**qsm (GH08941p), Drosophila melanogaster**

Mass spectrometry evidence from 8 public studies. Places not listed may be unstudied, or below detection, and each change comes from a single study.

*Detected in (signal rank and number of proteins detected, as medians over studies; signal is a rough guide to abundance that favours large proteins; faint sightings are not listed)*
* female reproductive tract — rank 460 of 1700 (1 study)
* prepupa — rank 2200 of 6900 (1 study)
* larva — rank 2000 of 5100 (2 studies, 1500 to 2400)
* head — rank 2100 of 5300 (3 studies, 1800 to 2500)

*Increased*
* lgl mutant vs wild type, at 18 h — heads of adult Drosophila melanogaster — 3.4× (n=3)

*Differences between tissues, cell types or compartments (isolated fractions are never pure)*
* jump muscle vs flight muscle — Drosophila melanogaster — 1.8× higher (n=2)